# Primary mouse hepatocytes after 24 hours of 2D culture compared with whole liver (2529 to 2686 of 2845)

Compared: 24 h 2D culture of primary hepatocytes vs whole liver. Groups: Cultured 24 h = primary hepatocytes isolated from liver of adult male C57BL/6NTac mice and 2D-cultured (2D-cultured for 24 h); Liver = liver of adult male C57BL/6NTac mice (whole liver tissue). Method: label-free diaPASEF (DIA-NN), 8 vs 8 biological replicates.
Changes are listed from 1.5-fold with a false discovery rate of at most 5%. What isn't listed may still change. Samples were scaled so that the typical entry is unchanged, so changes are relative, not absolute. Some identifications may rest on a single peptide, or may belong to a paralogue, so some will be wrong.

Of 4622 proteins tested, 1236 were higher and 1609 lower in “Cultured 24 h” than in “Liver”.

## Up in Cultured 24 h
Sterol carrier protein 2 (Scp2) [P32020]: 1.7×, 8/8 agree; rRNA 2'-O-methyltransferase fibrillarin (Fbl) [P35550]: 1.7×, 8/8 agree; Cofilin-1 (Cfl1/Cfl2) [P18760]: 1.7×, 8/8 agree; Holocytochrome c-type synthase (Hccs) [P53702]: 1.7×, 8/8 agree; ADP-ribosylation factor 5 (Arf5) [P84084]: 1.7×, 7/8 agree; NADH dehydrogenase [ubiquinone] 1 alpha subcomplex subunit 5 (Ndufa5) [Q9CPP6]: 1.7×, 8/8 agree; ADP-ribose glycohydrolase MACROD1 (Macrod1) [Q922B1]: 1.7×, 8/8 agree; SCY1-like protein 2 (Scyl2) [Q8CFE4]: 1.7×, 7/7 agree; NADH dehydrogenase [ubiquinone] 1 beta subcomplex subunit 4 (Ndufb4) [Q9CQC7]: 1.7×, 8/8 agree; Acyl-coenzyme A thioesterase THEM4 (Them4) [Q3UUI3]: 1.7×, 8/8 agree; Glutaminase liver isoform, mitochondrial (Gls2) [Q571F8]: 1.7×, 8/8 agree; Dolichol-phosphate mannosyltransferase subunit 1 (Dpm1) [O70152]: 1.7×, 8/8 agree; Cytochrome P450 4A12B (Cyp4a12b/Cyp4a12a) [A2A974]: 1.7×, 7/8 agree; Large ribosomal subunit protein mL37 (Mrpl37) [Q921S7]: 1.7×, 7/8 agree.
Thymidine phosphorylase (Tymp) [Q99N42]: 1.7×, 8/8 agree; Exosome complex component 10 (Exosc10) [P56960]: 1.7×, 8/8 agree; Heterogeneous nuclear ribonucleoproteins C1/C2 (Hnrnpc) [Q9Z204]: 1.7×, 8/8 agree; Liprin-beta-1 (Ppfibp1) [Q8C8U0]: 1.7×, 8/8 agree; Glutamine--tRNA ligase (Qars1) [Q8BML9]: 1.7×, 8/8 agree; Bifunctional glutamate/proline--tRNA ligase (Eprs1) [Q8CGC7]: 1.7×, 8/8 agree; GTP-binding nuclear protein Ran (Ran) [P62827]: 1.7×, 8/8 agree; Cytosolic non-specific dipeptidase (Cndp2) [Q9D1A2]: 1.7×, 8/8 agree; Acyl-coenzyme A synthetase ACSM1, mitochondrial (Acsm1) [Q91VA0]: 1.7×, 8/8 agree; GRB10-interacting GYF protein 1 (Gigyf1) [Q99MR1]: 1.7×, 8/8 agree; ATP synthase F(0) complex subunit e, mitochondrial (Atp5me) [Q06185]: 1.7×, 8/8 agree; Guanine nucleotide-binding protein G(s) subunit alpha isoforms short (Gnas) [P63094]: 1.7×, 8/8 agree; Beta-1,4 N-acetylgalactosaminyltransferase 1 (B4galnt1) [Q09200]: 1.7×, 8/8 agree; Unconventional myosin-VI (Myo6) [Q64331]: 1.7×, 8/8 agree.
5-hydroxyisourate hydrolase (Urah) [Q9CRB3]: 1.7×, 8/8 agree; Galactokinase (Galk1) [Q9R0N0]: 1.7×, 8/8 agree; Methionine aminopeptidase 1 (Metap1) [Q8BP48]: 1.7×, 8/8 agree; Eukaryotic translation elongation factor 1 epsilon-1 (Eef1e1) [Q9D1M4]: 1.7×, 7/7 agree; Peptidyl-tRNA hydrolase 2, mitochondrial (Ptrh2) [Q8R2Y8]: 1.7×, 8/8 agree; NADH dehydrogenase [ubiquinone] 1 alpha subcomplex subunit 12 (Ndufa12) [Q7TMF3]: 1.7×, 8/8 agree; Coiled-coil domain-containing protein 90B, mitochondrial (Ccdc90b) [Q8C3X2]: 1.7×, 8/8 agree; Probable ATP-dependent RNA helicase DDX46 (Ddx46) [Q569Z5]: 1.7×, 8/8 agree; Ubiquitin conjugation factor E4 A (Ube4a) [E9Q735]: 1.7×, 8/8 agree; Biliverdin reductase A (Blvra) [Q9CY64]: 1.7×, 7/8 agree; Methionine--tRNA ligase, cytoplasmic (Mars1) [Q68FL6]: 1.7×, 8/8 agree; ATP-binding cassette sub-family A member 6 (Abca6) [Q8K441]: 1.7×, 8/8 agree; Vesicular integral-membrane protein VIP36 (Lman2) [Q9DBH5]: 1.7×, 8/8 agree; von Hippel-Lindau disease tumor suppressor (Vhl) [P40338]: 1.7×, 8/8 agree.
Alpha-1-acid glycoprotein 2 (Orm2/Orm1) [P07361]: 1.6×, 8/8 agree; Estradiol 17-beta-dehydrogenase 11 (Hsd17b11) [Q9EQ06]: 1.6×, 7/8 agree; MICOS complex subunit Mic27 (Apool) [Q78IK4]: 1.6×, 8/8 agree; Leucine-rich repeat-containing protein 47 (Lrrc47) [Q505F5]: 1.6×, 8/8 agree; Spectrin beta chain, non-erythrocytic 1 (Sptbn1) [Q62261]: 1.6×, 8/8 agree; Poly(U)-binding-splicing factor PUF60 (Puf60) [Q3UEB3]: 1.6×, 8/8 agree; Prostaglandin E synthase 2 (Ptges2) [Q8BWM0]: 1.6×, 8/8 agree; Cationic amino acid transporter 2 (Slc7a2) [P18581]: 1.6×, 8/8 agree; Protein FAM83H (Fam83h) [Q148V8]: 1.6×, 8/8 agree; DnaJ homolog subfamily A member 2 (Dnaja2) [Q9QYJ0]: 1.6×, 8/8 agree; Eukaryotic peptide chain release factor subunit 1 (Etf1) [Q8BWY3]: 1.6×, 7/8 agree; MICOS complex subunit MIC13 (Micos13) [Q8R404]: 1.6×, 8/8 agree; Guanine nucleotide-binding protein G(I)/G(S)/G(O) subunit gamma-12 (Gng12) [Q9DAS9]: 1.6×, 8/8 agree; Filamin-C (Flnc) [Q8VHX6]: 1.6×, 6/6 agree.
Ubiquitin carboxyl-terminal hydrolase 9X (Usp9x) [P70398]: 1.6×, 8/8 agree; Tryptophan--tRNA ligase, cytoplasmic (Wars1) [P32921]: 1.6×, 8/8 agree; Stomatin (Stom) [P54116]: 1.6×, 8/8 agree; DnaJ homolog subfamily A member 1 (Dnaja1) [P63037]: 1.6×, 8/8 agree; RNA-binding protein Raly (Raly) [Q64012]: 1.6×, 8/8 agree; SEC14-like protein 4 (Sec14l4) [Q8R0F9]: 1.6×, 8/8 agree; Methylthioribose-1-phosphate isomerase (Mri1) [Q9CQT1]: 1.6×, 8/8 agree; Unconventional myosin-XVIIIa (Myo18a) [Q9JMH9]: 1.6×, 8/8 agree; NmrA-like family domain-containing protein 1 (Nmral1) [Q8K2T1]: 1.6×, 8/8 agree; Lipid droplet-regulating VLDL assembly factor AUP1 (Aup1) [P70295]: 1.6×, 8/8 agree; Matrin-3 (Matr3) [Q8K310]: 1.6×, 8/8 agree; U2 small nuclear ribonucleoprotein B'' (Snrpb2) [Q9CQI7]: 1.6×, 8/8 agree; Protein phosphatase PTC7 homolog (Pptc7) [Q6NVE9]: 1.6×, 8/8 agree; Calponin-2 (Cnn2/Cnn3) [Q08093]: 1.6×, 8/8 agree.
Ubiquinone biosynthesis O-methyltransferase, mitochondrial (Coq3) [Q8BMS4]: 1.6×, 8/8 agree; U2 snRNP-associated SURP motif-containing protein (U2surp) [Q6NV83]: 1.6×, 8/8 agree; Alpha-parvin (Parva) [Q9EPC1]: 1.6×, 8/8 agree; AF4/FMR2 family member 4 (Aff4) [Q9ESC8]: 1.6×, 8/8 agree; SWI/SNF-related matrix-associated actin-dependent regulator of chromatin subfamily E member 1 (Smarce1) [O54941]: 1.6×, 8/8 agree; Delta-1-pyrroline-5-carboxylate dehydrogenase, mitochondrial (Aldh4a1) [Q8CHT0]: 1.6×, 8/8 agree; cAMP-dependent protein kinase type II-alpha regulatory subunit (Prkar2a) [P12367]: 1.6×, 8/8 agree; Pyruvate kinase PKLR (Pklr) [P53657]: 1.6×, 8/8 agree; MICOS complex subunit Mic26 (Apoo) [Q9DCZ4]: 1.6×, 8/8 agree.

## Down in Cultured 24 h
Pyridoxine-5'-phosphate oxidase (Pnpo) [Q91XF0]: 1.8×, 8/8 agree; ADP-ribosylation factor GTPase-activating protein 1 (Arfgap1) [Q9EPJ9]: 1.8×, 8/8 agree; Adapter molecule crk (Crk) [Q64010]: 1.8×, 8/8 agree; Lysosome-associated membrane glycoprotein 1 (Lamp1) [P11438]: 1.8×, 8/8 agree; Histone H1.4 (H1-4) [P43274]: 1.8×, 8/8 agree; Iron-sulfur cluster assembly enzyme ISCU (Iscu) [Q9D7P6]: 1.8×, 8/8 agree; Jupiter microtubule associated homolog 1 (Jpt1) [P97825]: 1.8×, 7/8 agree; Membrane-associated guanylate kinase, WW and PDZ domain-containing protein 3 (Magi3) [Q9EQJ9]: 1.8×, 8/8 agree; DnaJ homolog subfamily B member 6 (Dnajb6/Dnajb2) [O54946]: 1.8×, 8/8 agree; WD repeat-containing protein 44 (Wdr44) [Q6NVE8]: 1.8×, 8/8 agree; A-kinase anchor protein 13 (Akap13) [E9Q394]: 1.8×, 8/8 agree; Phosphorylated adapter RNA export protein (Phax) [Q9JJT9]: 1.8×, 8/8 agree; Cytochrome c oxidase copper chaperone (Cox17) [P56394]: 1.8×, 8/8 agree; Tumor protein D52 (Tpd52) [Q62393]: 1.8×, 7/8 agree.
Adhesion G protein-coupled receptor L2 (Adgrl2) [Q8JZZ7]: 1.8×, 8/8 agree; Homeobox protein cut-like 1 (Cux1) [P53564]: 1.8×, 8/8 agree; Probable thioesterase PNKD (Pnkd) [Q69ZP3]: 1.8×, 8/8 agree; Creatine kinase B-type (Ckb) [Q04447]: 1.8×, 7/7 agree; Y-box-binding protein 3 (Ybx3) [Q9JKB3]: 1.8×, 8/8 agree; p53 and DNA damage-regulated protein 1 (Pdrg1) [P59048]: 1.8×, 8/8 agree; Splicing regulatory glutamine/lysine-rich protein 1 (Srek1) [Q8BZX4]: 1.8×, 8/8 agree; Lysosome-associated membrane glycoprotein 2 (Lamp2) [P17047]: 1.8×, 8/8 agree; Deoxynucleotidyltransferase terminal-interacting protein 2 (Dnttip2) [Q8R2M2]: 1.8×, 8/8 agree; DnaJ homolog subfamily C member 5 (Dnajc5) [P60904]: 1.8×, 8/8 agree; NHL repeat-containing protein 3 (Nhlrc3) [Q8CCH2]: 1.8×, 8/8 agree; SRA stem-loop-interacting RNA-binding protein, mitochondrial (Slirp) [Q9D8T7]: 1.8×, 8/8 agree; Heterogeneous nuclear ribonucleoprotein D0 (Hnrnpd/Hnrnpdl) [Q60668]: 1.8×, 8/8 agree; Neudesin (Nenf) [Q9CQ45]: 1.8×, 8/8 agree.
Dipeptidyl peptidase 1 (Ctsc) [P97821]: 1.8×, 8/8 agree; Plectin (Plec) [Q9QXS1]: 1.8×, 8/8 agree; Afadin (Afdn) [Q9QZQ1]: 1.8×, 8/8 agree; Syntaxin-6 (Stx6) [Q9JKK1]: 1.8×, 8/8 agree; Tensin-3 (Tns3) [Q5SSZ5]: 1.8×, 8/8 agree; Mesencephalic astrocyte-derived neurotrophic factor (Manf) [Q9CXI5]: 1.8×, 8/8 agree; U6 snRNA-associated Sm-like protein LSm1 (Lsm1) [Q8VC85]: 1.8×, 8/8 agree; E3 ubiquitin-protein ligase RNF126 (Rnf126) [Q91YL2]: 1.8×, 8/8 agree; Large ribosomal subunit protein eL21 (Rpl21) [O09167]: 1.8×, 8/8 agree; Telomerase RNA component interacting RNase (Trir) [Q9D735]: 1.8×, 8/8 agree; Collagen alpha-2(VI) chain (Col6a2) [Q02788]: 1.8×, 8/8 agree; Splicing factor, proline- and glutamine-rich (Sfpq) [Q8VIJ6]: 1.8×, 8/8 agree; Prostaglandin reductase 2 (Ptgr2) [Q8VDQ1]: 1.8×, 8/8 agree; Sperm-associated antigen 7 (Spag7) [Q7TNE3]: 1.8×, 8/8 agree.
Heterogeneous nuclear ribonucleoprotein A/B (Hnrnpab) [Q99020]: 1.8×, 8/8 agree; Cytosolic Fe-S cluster assembly factor NUBP1 (Nubp1) [Q9R060]: 1.8×, 8/8 agree; Iron-sulfur cluster co-chaperone protein HscB (Hscb) [Q8K3A0]: 1.8×, 8/8 agree; Liprin-beta-2 (Ppfibp2) [O35711]: 1.8×, 8/8 agree; Methyl-CpG-binding protein 2 (Mecp2) [Q9Z2D6]: 1.8×, 8/8 agree; Lipolysis-stimulated lipoprotein receptor (Lsr) [Q99KG5]: 1.8×, 8/8 agree; Splicing factor 3B subunit 4 (Sf3b4) [Q8QZY9]: 1.8×, 8/8 agree; Lipid transferase CIDEB (Cideb) [O70303]: 1.8×, 8/8 agree; Nuclear transcription factor Y subunit beta (Nfyb) [P63139]: 1.8×, 7/8 agree; Prosaposin (Psap) [Q61207]: 1.8×, 7/8 agree; AN1-type zinc finger protein 3 (Zfand3) [Q497H0]: 1.8×, 8/8 agree; Translation initiation factor eIF2 assembly protein (Cdc123) [Q8CII2]: 1.8×, 8/8 agree; Large ribosomal subunit protein mL64 (Gadd45gip1) [Q9CR59]: 1.8×, 8/8 agree; Survival of motor neuron-related-splicing factor 30 (Smndc1) [Q8BGT7]: 1.8×, 8/8 agree.
Protein phosphatase 1B (Ppm1b) [P36993]: 1.7×, 8/8 agree; Signal recognition particle 14 kDa protein (Srp14) [P16254]: 1.7×, 8/8 agree; O-phosphoseryl-tRNA(Sec) selenium transferase (Sepsecs) [Q6P6M7]: 1.7×, 8/8 agree; DnaJ homolog subfamily C member 1 (Dnajc1) [Q61712]: 1.7×, 8/8 agree; EARP and GARP complex-interacting protein 1 (Eipr1) [Q8K0G5]: 1.7×, 8/8 agree; Aminoacylase-1 (Acy1) [Q99JW2]: 1.7×, 7/8 agree; Splicing factor, suppressor of white-apricot homolog (Sfswap) [Q3USH5]: 1.7×, 8/8 agree; Nuclear receptor corepressor 1 (Ncor1) [Q60974]: 1.7×, 8/8 agree; Zinc finger CCCH domain-containing protein 10 (Zc3h10) [Q8R205]: 1.7×, 8/8 agree; Protein canopy homolog 2 (Cnpy2) [Q9QXT0]: 1.7×, 8/8 agree; Cathepsin B (Ctsb) [P10605]: 1.7×, 8/8 agree; Transcriptional repressor protein YY1 (Yy1) [Q00899]: 1.7×, 8/8 agree; Protein PBDC1 (Pbdc1) [Q9D0B6]: 1.7×, 7/8 agree; Prothymosin alpha (Ptma) [P26350]: 1.7×, 8/8 agree.
U1 small nuclear ribonucleoprotein C (Snrpc) [Q62241]: 1.7×, 8/8 agree; SLAIN motif-containing protein 2 (Slain2) [Q8CI08]: 1.7×, 8/8 agree; BolA-like protein 3 (Bola3) [Q8CEI1]: 1.7×, 8/8 agree; Striatin-4 (Strn4) [P58404]: 1.7×, 8/8 agree; [F-actin]-monooxygenase MICAL3 (Mical3) [Q8CJ19]: 1.7×, 8/8 agree; 2-iminobutanoate/2-iminopropanoate deaminase (Rida) [P52760]: 1.7×, 8/8 agree; Rho-related GTP-binding protein RhoB (Rhob/Rhoc/Rhoa) [P62746]: 1.7×, 8/8 agree; Transmembrane and ubiquitin-like domain-containing protein 1 (Tmub1) [Q9JMG3]: 1.7×, 8/8 agree; Coiled-coil domain-containing protein 186 (Ccdc186) [Q8C9S4]: 1.7×, 8/8 agree.